# NME6 – Nucleoside diphosphate kinase 6, Homo sapiens [O75414]

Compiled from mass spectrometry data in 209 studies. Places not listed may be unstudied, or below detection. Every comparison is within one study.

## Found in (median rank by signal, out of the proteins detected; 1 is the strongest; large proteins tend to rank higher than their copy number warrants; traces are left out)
• iPSC-derived midbrain progenitor cells [#1600 of 6700 (1 study)]
• jejunal enteroids [#1600 of 6700 (1 study)]
• OV231 cells [#1800 of 7200 (1 study)]
• OV81.2 cells [#2300 of 7200 (1 study)]
• occipital artery [#1800 of 4200 (1 study)]
• iPSC-derived macrophages [#2900 of 9100 (1 study)]
• hepatocytes [#2000 of 4500 (1 study)]
• ovarian tumor [#2900 of 8900 (1 study)]
• jejunal mucosa [#2500 of 6400 (1 study)]
• CD4+ T cells [#2900 of 7700 (1 study)]
• heart [#2200 of 4200 (1 study)]
• Huh7 cells (Homo sapiens with Severe acute respiratory syndrome coronavirus 2) [#3100 of 7600 (1 study)]
• induced hepatocytes [#2800 of 5900 (1 study)]
• 293T cells [#3200 of 7600 (1 study)]
• iPSC-derived dopaminergic neurons [#3500 of 8800 (1 study)]
• AML cells [#3000 of 6600 (1 study)]
• 293T cells (Homo sapiens with Severe acute respiratory syndrome coronavirus 2) [#3300 of 7600 (1 study)]
• OE33 cells [#2800 of 5500 (1 study)]
• kidney tubules [#2700 of 5000 (1 study)]
• PEO1 cells [#3100 of 6300 (1 study)]
• MCF10A cells [#3200 of 6300 (1 study)]
• choroid plexus organoids [#3200 of 6300 (1 study)]
• jejunal enterocytes [#3200 of 6200 (1 study)]
• neural stem cells [#3700 of 8400 (2 studies, 2800 to 4700)]
• synovial fibroblasts [#3200 of 6000 (1 study)]
• T47D cells [#3200 of 5900 (1 study)]
• QBI-293 cells [#3500 of 7000 (1 study)]
• leukemic stem/progenitor cells [#3700 of 7800 (1 study)]
• temporal artery [#2700 of 4200 (1 study)]
• 22Rv1 cells [#3300 of 6000 (3 studies, 1900 to 3600)]
• SK-MEL-2 cells [#3500 of 6600 (1 study)]
• HepG2 cells [#3900 of 7800 (11 studies, middle half 3700 to 4700)]
• H1299 cells [#3800 of 7500 (2 studies, 3700 to 3900)]
• THP-1 macrophages [#3300 of 5500 (1 study)]
• IMR-90 cells [#3800 of 7500 (1 study)]
• mobilized peripheral blood CD34+ cells [#4100 of 8300 (1 study)]
• VL-17A cells [#3500 of 6100 (1 study)]
• prostate cancer cells [#4400 of 9600 (1 study)]
• kidney cortex [#3500 of 6200 (1 study)]
• U2OS cells [#4100 of 8100 (4 studies, 3300 to 6000)]
• HEK293T cells [#4000 of 7500 (12 studies, middle half 3200 to 5000)]
• SW1463 cells [#4300 of 8600 (1 study)]
• skin tumor [#3700 of 6500 (1 study)]
• KM12C cells [#3800 of 6800 (1 study)]
• PC-3 cells [#4100 of 7700 (2 studies, 2800 to 5300)]
• KM12SM cells [#3800 of 6700 (1 study)]
• cerebral organoids [#3800 of 6800 (3 studies, 1500 to 5200)]
• Huh7 cells (Homo sapiens with SARS coronavirus) [#3700 of 6500 (1 study)]
• K562 cells [#3900 of 7100 (9 studies, middle half 3800 to 4700)]
• embryoid bodies [#4000 of 7200 (1 study)]
• Huh7 cells [#4200 of 7900 (6 studies, 3000 to 5500)]
• kidney [#3800 of 6400 (1 study)]
• LX-2 cells [#4100 of 7300 (2 studies, 3100 to 5000)]
• MCF7 cells [#4400 of 8600 (3 studies, 4100 to 5700)]
• LP-1 cells [#4300 of 8100 (1 study)]
• osteoblasts [#4000 of 7100 (1 study)]
• fibroblasts [#4200 of 7600 (1 study)]
• Huh7 cells (Homo sapiens with MERS coronavirus) [#4000 of 6900 (1 study)]
• BT-474 cells [#3800 of 6100 (3 studies, 3600 to 6000)]
• LS180 cells [#5100 of 11000 (1 study)]
• SK-MEL-28 cells [#5100 of 11000 (1 study)]
• NCI-H660 cells [#4800 of 9500 (1 study)]
• MDA-MB-231 cells [#4300 of 7800 (6 studies, 2200 to 5300)]
• lung [#4600 of 8800 (1 study)]
• prostate cancer organoids [#4200 of 7100 (1 study)]
• SW480 cells [#4100 of 6900 (5 studies, 2600 to 5200)]
• vertebra bone marrow [#3700 of 5400 (1 study)]
• Ramos cells [#4100 of 6800 (1 study)]
• MM.1S cells [#3900 of 6200 (2 studies, 3200 to 4600)]
• LGG275 astrocytoma cells [#3600 of 5300 (1 study)]
• NCI-H1975 cells [#4400 of 7900 (1 study)]
• colon organoids [#4300 of 7500 (1 study)]
• MIA PaCa-2 cells [#4700 of 8600 (1 study)]
• HAP1 cells [#4200 of 7100 (1 study)]
• A549 cells [#4600 of 8100 (5 studies, 1500 to 6200)]
• BLM cells [#4500 of 7700 (1 study)]
• HCT116 cells [#4700 of 8300 (5 studies, 4600 to 6100)]
• microglia [#4400 of 7200 (1 study)]
• lymphoma cell lines [#5000 of 9100 (1 study)]
• proximal tubular epithelial cells [#4100 of 6400 (1 study)]
• cultured cancer cells [#4700 of 8300 (1 study)]
• RKO cells [#4400 of 7100 (2 studies, 4300 to 4500)]
• hESC-derived organoids [#4400 of 7200 (1 study)]
• KG-1 cells [#4100 of 6000 (1 study)]
• transplanted colon organoids [#4300 of 6700 (1 study)]
• A375 cells [#4700 of 8000 (2 studies, 4600 to 4800)]
• PANC-1 cells [#4900 of 8500 (2 studies)]
• HEK293 cells [#4700 of 8000 (12 studies, middle half 3600 to 5700)]
• THP-1 cells [#4200 of 6100 (3 studies, 3700 to 4300)]
• cancer cell lines [#4300 of 6600 (1 study)]
• iPSC-derived cardiomyocytes [#4400 of 6500 (3 studies, 3800 to 4900)]
• PSN1 cells [#5100 of 8900 (1 study)]
• LNCaP cells [#4800 of 7700 (2 studies, 4400 to 5200)]
• T-REx-293 cells [#5100 of 8900 (1 study)]
• lung adenocarcinoma cells [#4600 of 7100 (2 studies, 3800 to 5400)]
• OECM-1 cells [#4500 of 6700 (1 study)]
• OVCAR-3 cells [#5100 of 8700 (2 studies, 3400 to 6900)]
• SW620 cells [#4600 of 7000 (2 studies)]
• giant cell tumor of bone cells [#4700 of 7000 (1 study)]
• iPSC-derived cardiac cells [#4600 of 6800 (1 study)]
• patient-derived tumoroids [#4600 of 6600 (1 study)]
• GSC456 glioblastoma stem cells [#4700 of 7000 (1 study)]
• RC-K8 cells [#5000 of 7800 (1 study)]
• A2780 cells [#4900 of 7600 (2 studies, 4700 to 5000)]
• cancer-associated fibroblasts [#4600 of 6700 (2 studies, 4300 to 4900)]
• Hep3B2.1-7 cells [#4600 of 6600 (1 study)]
• 1BR3-hTERT cells [#4900 of 7400 (1 study)]
• HT-1080 cells [#5200 of 8200 (1 study)]
• Merkel cell carcinoma xenograft tumor (Homo sapiens with Mus musculus) [#5900 of 11000 (1 study)]
• induced pluripotent stem cells [#5000 of 7800 (4 studies, 4700 to 5300)]
• foreskin fibroblasts [#4900 of 7200 (1 study)]
• valve interstitial cells [#5000 of 7600 (1 study)]
• OPM-2 cells [#5200 of 8100 (1 study)]
• embryonic stem cells [#5100 of 8000 (2 studies, 4700 to 5500)]
• MV4-11 cells [#5200 of 8100 (2 studies, 4500 to 5900)]
• bone marrow mesenchymal stem cells [#4900 of 7100 (1 study)]
• A549 cells (Homo sapiens with Influenza A virus) [#5500 of 8800 (2 studies, 4800 to 6100)]
• Flp-In T-REx 293 cells [#5300 of 8300 (1 study)]
• SK-MEL-147 cells [#5200 of 8000 (1 study)]
• SH-SY5Y cells [#5400 of 8200 (2 studies, 4700 to 6100)]
• 1321N1 cells [#6200 of 11000 (1 study)]
• MEG-01 cells [#5100 of 7400 (1 study)]
• endothelial colony forming cells [#5400 of 8300 (1 study)]
• induced neurons [#5300 of 7600 (1 study)]
• lung endothelial cells [#5600 of 8500 (1 study)]
• blood outgrowth endothelial cells [#5600 of 8300 (1 study)]
• kidney endothelial cells [#5700 of 8500 (1 study)]
• aortic endothelial cells [#5700 of 8600 (1 study)]
• LPS141 cells [#5700 of 8200 (1 study)]
• liver endothelial cells [#5800 of 8400 (1 study)]
• brain endothelial cells [#5800 of 8500 (1 study)]
• cardiac endothelial cells [#5800 of 8400 (1 study)]
• MDA-MB-468 cells [#6600 of 11000 (1 study)]
• HT-29 cells [#6200 of 9400 (2 studies, 6100 to 6300)]
• HUVEC [#6100 of 8900 (2 studies, 5800 to 6400)]
• SNU-C5 cells (Homo sapiens with Escherichia coli) [#6200 of 9100 (1 study)]

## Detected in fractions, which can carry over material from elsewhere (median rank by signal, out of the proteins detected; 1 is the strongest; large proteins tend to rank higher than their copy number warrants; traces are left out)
• HEK293T cells, mitochondria [#720 of 2700 (1 study)]

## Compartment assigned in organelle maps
• mitochondrion [U2OS cells, NCI-H2009 cells, Flp-In 293 cells, MRC-5 cells, liver, HEK293 cells, SGBS adipocytes]

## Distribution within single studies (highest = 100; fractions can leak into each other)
• biliary tract cancer cell lines 100, liver cancer cell lines 71, pancreas cancer cell lines 58, central nervous system cancer cell lines 57, down to bone cancer cell lines 37
• HCC1937 cells 100, MDA-MB-231 cells 95, SUM185PE cells 82, HCC2157 cells 81, down to MDA-MB-453 cells 55
• MN-60 cells 100, COG-LL-356h cells 88, PEER cells 87, Kasumi-10 cells 80, down to MOLT-4 cells 23
• HEK293T cells 100, SK-N-AS cells 27, CAL-33 cells 26, Jurkat cells 18
• HuH-1 cells 100, HuH-6 cells 79, HepG2 cells 75, PLC/PRF/5 cells 65, down to SNU-387 cells 36
• HuH-1 cells 100, Huh-6 cells 79, HepG2 cells 75, PLC/PRF/5 cells 64, down to PH5CM-LTb1 cells 30
• NOMO-1 cells 100, K562 cells 96, MOLM-16 cells 40
• fractions of MDA-MB-231 cells: motile vesicles 100, blebbisomes 59, large extracellular vesicles 33, small extracellular vesicles 25

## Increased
• human 22Rv1 prostate cancer cells vs human RWPE-1 benign prostate epithelial cells; 22Rv1 prostate cancer cells vs benign RWPE-1 cells, both in MEM: 3× (n=3)
• adrenal gland tissue from children; adrenocortical tumour vs normal adrenal tissue: 1.8× (n=32)
• primary normal human bronchial epithelial cells (NHBE) grown in culture; SARS-CoV infection vs mock, both vehicle-treated: 1.5× (n=6)
• adipocytes differentiated in culture from stromal vascular fraction cells of human subcutaneous adipose tissue; rosiglitazone vs solvent control: 1.6× (n=7)
• embryoid bodies differentiated from human hi12 iPSCs vs human hi12 induced pluripotent stem cells; embryoid bodies vs iPSCs: 1.4× (n=3)
• human HCC827 lung adenocarcinoma cells; gefitinib-resistant HCC827/GR vs parental HCC827: 1.8× (n=3)
• human HEK293T cells; HBO1 overexpression vs empty vector: quantified only in HBO1 overexpression (n=3)
• human HMC3 microglial cells; Torin2 (24 h) vs DMSO: 1.7× (n=3)
• induced hepatocytes differentiated from human iPSCs in culture vs human induced pluripotent stem cells; induced hepatocytes vs iPSCs, both control: 2.4× (n=5)
• human induced pluripotent stem cells differentiated into keratinocytes in culture; day 17 of differentiation vs day 0: 1.6× (n=5)
• human iPSC-derived (KOLF2.1J) neurons differentiated for 21 days; H1N1 (MOI 5, 48 h) vs mock infection: 1.5× (n=3)
• human Ff-I01 iPSCs differentiated into hepatocyte-like cells in 2D culture; day 7 of differentiation vs day 0 iPSCs: 1.7× (n=3)
• human Ff-I01 iPSCs differentiated into hepatocyte-like cells in 2D culture; day 9 of differentiation vs day 0 iPSCs: 1.7× (n=3)
• human Ff-I01 iPSCs differentiated into hepatocyte-like cells in 2D culture; day 11 of differentiation vs day 0 iPSCs: 1.7× (n=3)
• human Ff-I01 iPSCs differentiated into hepatocyte-like cells in 2D culture; day 13 of differentiation vs day 0 iPSCs: 2.6× (n=3); this study has 2 more such comparisons
• human LNCaP prostate cancer cells vs human RWPE-1 benign prostate epithelial cells; LNCaP prostate cancer cells vs benign RWPE-1 cells, both in MEM: 2× (n=3)
• human MCF7 breast cancer cells; tamoxifen-resistant (TAMR) vs parental, both serum-starved and unstimulated: 1.5× (n=3)
• human MM.1S multiple myeloma cells; E14 (1 µM, 18 h) vs DMSO: 1.5× (n=4)
• human PC3 prostate cancer cells vs human RWPE-1 benign prostate epithelial cells; PC3 prostate cancer cells vs benign RWPE-1 cells, both in MEM: 1.7× (n=3)
• human SH-SY5Y neuroblastoma cells; differentiated vs undifferentiated, wild type: 1.9× (n=3)
• human SH-SY5Y neuroblastoma cells; retinoic acid in 10% FBS for 6 days vs undifferentiated: 3× (n=3)
• human SH-SY5Y neuroblastoma cells; retinoic acid then retinoic acid plus TPA in 10% FBS for 6 days vs undifferentiated: 2.9× (n=3)
• human SH-SY5Y neuroblastoma cells; retinoic acid in 3% FBS for 6 days vs undifferentiated: 2.4× (n=3)
• human SH-SY5Y neuroblastoma cells; retinoic acid then retinoic acid plus TPA in 3% FBS for 6 days vs undifferentiated: 2.3× (n=3)
• human SH-SY5Y neuroblastoma cells; differentiation for 10 days vs undifferentiated, wild type: 2.1× (n=3)
• human THP-1 cells; Semliki Forest virus infection vs mock: 2.8× (n=4)
• PMA-differentiated human THP-1 macrophages vs human THP-1 cells; PMA-differentiated M0 macrophages vs undifferentiated THP-1 monocytes: 2.3× (n=3)
• human UM-Chor1 chordoma cells expressing Cas9; TBXT-inhibiting DARPin D4 vs control DARPin E3_5, both with non-targeting sgRNA: 1.6× (n=3)

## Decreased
• human neural stem cells differentiated in culture for 14 days vs human neural stem cells in culture; 14 days of differentiation (PBS) vs undifferentiated: 1.6× (n=3)
• FACS-sorted erythroid cells from in vitro differentiation of human CD34+ hematopoietic stem and progenitor cells; polychromatophilic stage vs late basophilic stage: 2.3× (n=4)
• human HEK cells with inducible His-tagged SPG7; doxycycline-induced SPG7 E409Q vs uninduced (DMSO): 1.6× (n=5)
• human HEK293T cells; chronic heat stress 39 °C for 4 days vs 37 °C, Hsp90β knockout: 1.5× (n=3)
• human HT-1080 fibrosarcoma cells; elesclomol with CuCl2 vs vehicle (DMSO): 1.6× (n=3)
• human hiPSC-derived Ngn2-induced neurons vs human hiPSCs; Ngn2-induced neurons (18 days) vs hiPSCs: 4.5× (n=2)
• human induced pluripotent stem cells 201B7 vs human dermal fibroblasts HDF1388 in culture; iPSC 201B7 vs parental dermal fibroblasts: 1.6× (n=3)
• human KM-12 colorectal cancer cells; 100 nM CG-428 (2 h) vs DMSO: 1.5× (n=3)
• human MDA-MB-231 triple-negative breast cancer cells; TR-57 (150 nM, 48 h) vs DMSO vehicle: 4.3× (n=11)
• human OE33 oesophageal adenocarcinoma cells; radioresistant OE33R vs parental radiosensitive OE33P: 1.6× (n=4)
• human pancreatic ductal adenocarcinoma cells; JWJ-01-306 (5 days) vs DMSO: 1.7× (n=3)
• human PSN1 pancreatic cancer cells; JNJ-64619178 plus indisulam (96 h) vs DMSO: 1.6× (n=8)
• in vitro differentiated human SGBS adipocytes; 10 µM TBBPA vs DMSO (8 days): 2.3× (n=4)
• human naive pluripotent stem cells differentiated in 2D culture toward trophectoderm; 2% DMSO vs N2B27 medium without DMSO: 1.5×

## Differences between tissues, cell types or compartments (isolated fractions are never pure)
• Homo sapiens CD4+ T cells; membrane/organelle fraction vs cytosol, resting cells: 2.8× higher (n=3)
• laser-microdissected epithelial cells from human fallopian tube lesions and high-grade serous carcinoma; FOXJ1-positive vs FOXJ1-negative epithelium: 1.7× higher (n=25)
• Homo sapiens; hiPS cells vs HEK293 cells, both carrying inducible KRAB-dCas9: 3.2× lower (n=3)
• extracellular vesicles from human MDA-MB-231 breast cancer cells; MoVes vs small EVs: 3.9× higher (n=3)
• Homo sapiens; PC3 vs 22RV1 cells, both vehicle controls in full medium: 1.8× lower (n=2)